Membrane frizzled-related protein (MFRP), Equus caballus [F6RR40]

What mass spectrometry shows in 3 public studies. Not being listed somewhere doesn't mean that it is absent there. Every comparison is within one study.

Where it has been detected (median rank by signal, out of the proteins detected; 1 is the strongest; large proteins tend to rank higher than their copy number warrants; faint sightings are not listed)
  articular cartilage  no. 190 of 3000 (1 study)
  deep digital flexor tendon  no. 420 of 3900 (1 study)
  superficial digital flexor tendon  no. 540 of 4600 (1 study)
  common digital extensor tendon  no. 1100 of 3800 (1 study)
  myofibroblasts  no. 2000 of 3200 (1 study)

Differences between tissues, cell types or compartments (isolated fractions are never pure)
  deep digital flexor tendon vs common digital extensor tendon [Equus caballus]: 3.4× higher (n=19)
  superficial digital flexor tendon vs common digital extensor tendon [Equus caballus]: 2.4× higher (n=19)